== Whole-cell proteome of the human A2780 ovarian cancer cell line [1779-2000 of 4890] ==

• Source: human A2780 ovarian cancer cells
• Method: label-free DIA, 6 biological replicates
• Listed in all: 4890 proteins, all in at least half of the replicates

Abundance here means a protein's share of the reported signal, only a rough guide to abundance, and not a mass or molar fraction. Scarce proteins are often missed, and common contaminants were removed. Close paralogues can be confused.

gene	accession	share (ppm)
CFAP20	Q9Y6A4	78
PTCD3	Q96EY7	78
RDH11	Q8TC12	78
SLC30A1	Q9Y6M5	78
ARID2	Q68CP9	78
DIS3	Q9Y2L1	78
LANCL1	O43813	78
PDE12	Q6L8Q7	78
TRIP12	Q14669	78
IQGAP1	P46940	78
ELOC	Q15369	78
FAH	P16930	77
ADISSP	Q9GZN8	77
EHD4	Q9H223	77
TUBG1	P23258	77
SPAG7	O75391	77
TPD52	P55327	77
CLASP2	O75122	77
PHF23	Q9BUL5	77
ACIN1	Q9UKV3	77
ZNF638	Q14966	77
EXOSC8	Q96B26	77
ANXA4	P09525	77
XPNPEP3	Q9NQH7	77
GMFB	P60983	77
NUP153	P49790	77
SRPK1	Q96SB4	77
DHX16	O60231	77
DDX56	Q9NY93	77
MYO1B	O43795	77
VPS51	Q9UID3	77
JMJD6	Q6NYC1	77
MIEN1	Q9BRT3	77
ECI1	P42126	76
POLR1D	P0DPB6	76
FTO	Q9C0B1	76
NPM3	O75607	76
BRAT1	Q6PJG6	76
ZCCHC8	Q6NZY4	76
KTN1	Q86UP2	76
PPIL1	Q9Y3C6	76
POLR1E	Q9GZS1	76
LUC7L2	Q9Y383	76
AP2A2	O94973	76
GMPPB	Q9Y5P6	76
MYBBP1A	Q9BQG0	76
NCEH1	Q6PIU2	76
RBM10	P98175	76
GATD3	P0DPI2	76
MRPL22	Q9NWU5	76
WBP2	Q969T9	76
SNX3	O60493	76
TOP2B	Q02880	76
PKN2	Q16513	76
LARP4B	Q92615	75
CCDC9	Q9Y3X0	75
KIF11	P52732	75
PAAF1	Q9BRP4	75
CTSB	P07858	75
CLP1	Q92989	75
TUBGCP3	Q96CW5	75
MRPL1	Q9BYD6	75
NSUN5	Q96P11	75
RRP15	Q9Y3B9	75
POLR2H	P52434	75
RMDN3	Q96TC7	75
GJA1	P17302	75
SPAG9	O60271	75
UBE4B	O95155	75
MTAP	Q13126	75
CCDC124	Q96CT7	75
DDX20	Q9UHI6	74
GCDH	Q92947	74
UBR4	Q5T4S7	74
YARS2	Q9Y2Z4	74
ATG3	Q9NT62	74
ARK2N	Q96B23	74
MRPL37	Q9BZE1	74
ARPP19	P56211	74
TXNRD2	Q9NNW7	74
TXLNG	Q9NUQ3	74
ATL2	Q8NHH9	74
CNOT2	Q9NZN8	74
RIOX1	Q9H6W3	74
OSGEP	Q9NPF4	74
SH3GL1	Q99961	74
NDUFA11	Q86Y39	74
EPHX1	P07099	74
POGZ	Q7Z3K3	74
DCLK2	Q8N568	74
GALK2	Q01415	74
ARHGAP17	Q68EM7	73
FLAD1	Q8NFF5	73
MRPL10	Q7Z7H8	73
ENOPH1	Q9UHY7	73
THBS3	P49746	73
FOXK1	P85037	73
VWA8	A3KMH1	73
CRK	P46108	73
DIABLO	Q9NR28	73
MPDU1	O75352	73
UBE2Q1	Q7Z7E8	73
GATAD2B	Q8WXI9	73
SART1	O43290	73
FRG1	Q14331	73
NOP14	P78316	73
AAAS	Q9NRG9	73
AAMP	Q13685	73
CSTF1	Q05048	73
TM9SF2	Q99805	73
STRN3	Q13033	73
AGTRAP	Q6RW13	73
TOMM70	O94826	72
SEC24C	P53992	72
GLB1	P16278	72
DHX29	Q7Z478	72
NHLRC2	Q8NBF2	72
USP48	Q86UV5	72
RAP1GAP2	Q684P5	72
DDAH1	O94760	72
RRP1	P56182	72
RAB14	P61106	72
SON	P18583	72
RELA	Q04206	72
ACSL4	O60488	72
STXBP1	P61764	72
RAB3GAP1	Q15042	72
GALE	Q14376	72
HERC4	Q5GLZ8	72
GMPPA	Q96IJ6	72
OGDH	Q02218	72
XPNPEP1	Q9NQW7	72
CZIB	Q9NWV4	72
PREB	Q9HCU5	72
MCCC2	Q9HCC0	71
SEC22B	O75396	71
MRPL13	Q9BYD1	71
CGGBP1	Q9UFW8	71
CLASP1	Q7Z460	71
CD2BP2	O95400	71
DCAF13	Q9NV06	71
SPIN1	Q9Y657	71
SNX1	Q13596	71
TRMT10C	Q7L0Y3	71
GABPA	Q06546	71
EED	O75530	71
QDPR	P09417	71
CSTF2	P33240	71
MRE11	P49959	70
UBFD1	O14562	70
GNB2	P62879	70
CCDC134	Q9H6E4	70
NUP133	Q8WUM0	70
SBNO1	A3KN83	70
MRPS16	Q9Y3D3	70
COL6A3	P12111	70
SEC62	Q99442	70
SLC25A22	Q9H936	70
PAK1	Q13153	70
UTP20	O75691	70
FARSA	Q9Y285	70
ALG8	Q9BVK2	70
HMOX2	P30519	70
TTC1	Q99614	70
OCIAD1	Q9NX40	70
CUSTOS	Q96C57	70
VPS16	Q9H269	70
TBC1D5	Q92609	70
OXSR1	O95747	70
KEAP1	Q14145	70
BST2	Q10589	69
GSTK1	Q9Y2Q3	69
HGH1	Q9BTY7	69
BTF3	P20290	69
RNF213	Q63HN8	69
FAM120A	Q9NZB2	69
MRPL49	Q13405	69
SEPTIN11	Q9NVA2	69
OGT	O15294	69
PCMT1	P22061	69
GFUS	Q13630	69
SCAMP3	O14828	69
SDF2L1	Q9HCN8	69
SMU1	Q2TAY7	69
TMEM263	Q8WUH6	69
QPRT	Q15274	69
ACTL6A	O96019	69
RBBP9	O75884	69
SH3BGRL3	Q9H299	69
USP11	P51784	69
TYMS	P04818	69
TACO1	Q9BSH4	69
ARL5A	Q9Y689	69
LIMA1	Q9UHB6	69
RHEB	Q15382	69
MRPS27	Q92552	69
MTHFD1L	Q6UB35	69
UNC119B	A6NIH7	68
RER1	O15258	68
TOR1AIP2	Q8NFQ8	68
RTCA	O00442	68
ZFR	Q96KR1	68
CLPB	Q9H078	68
NTPCR	Q9BSD7	68
PFKP	Q01813	68
PRRC2A	P48634	68
AGFG1	P52594	68
WASL	O00401	68
SLC25A12	O75746	68
RAB23	Q9ULC3	68
RAB34	Q9BZG1	68
NUDT9	Q9BW91	68
KRR1	Q13601	68
COA7	Q96BR5	68
NT5C2	P49902	68
ACTN3	Q08043	68
GOLGB1	Q14789	68
BYSL	Q13895	68
WDR70	Q9NW82	68
CD47	Q08722	67
RBBP5	Q15291	67
SRP54	P61011	67